Title: ACA9 Calcium-transporting ATPase 9, plasma membrane-type in Arabidopsis thaliana

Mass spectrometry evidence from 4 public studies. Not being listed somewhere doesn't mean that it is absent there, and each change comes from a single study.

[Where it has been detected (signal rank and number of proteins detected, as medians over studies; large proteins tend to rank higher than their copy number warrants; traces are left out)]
  root  no. 1600 of 7100 (2 studies, 1000 to 2200)
  phyllosphere (Methylobacterium extorquens with Arabidopsis thaliana)  no. 1000 of 2200 (1 study)
  mature pollen  no. 2400 of 3700 (1 study)